Title: ELP2 Elongator complex protein 2, Gallus gallus [A0A1D5NVT8]

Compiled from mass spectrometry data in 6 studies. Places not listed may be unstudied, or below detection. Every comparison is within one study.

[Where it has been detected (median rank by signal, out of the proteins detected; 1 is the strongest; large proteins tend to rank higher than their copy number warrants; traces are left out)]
  midbrain; #1700 of 5800 (1 study)
  DT40 cells; #2000 of 5100 (2 studies, 1800 to 2100)
  bursa of Fabricius (Gallus gallus with Reticuloendotheliosis virus); #2500 of 5600 (1 study)
  chondrogenic micromass culture; #3400 of 5900 (1 study)
  brain; #4300 of 6300 (1 study)